== 3-Methoxy-4-hydroxyphenylglycol ==

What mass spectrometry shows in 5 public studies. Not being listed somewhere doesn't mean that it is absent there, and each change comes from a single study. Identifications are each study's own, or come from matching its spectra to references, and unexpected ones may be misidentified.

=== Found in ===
* brain (Danio rerio) | 1 study
* eye (Danio rerio) | 1 study
* fin (Danio rerio) | 1 study
* heart (Danio rerio) | 1 study
* intestine (Danio rerio) | 1 study
* liver (Danio rerio) | 1 study
* muscle (Danio rerio) | 1 study
* blood serum (Danio rerio) | 1 study
* melanoma cells (Homo sapiens) | 1 study
* blood plasma (Homo sapiens) | 1 study
* IMR-90 cells (Homo sapiens) | 1 study
* hypothalamus neurons (Mus musculus) | 1 study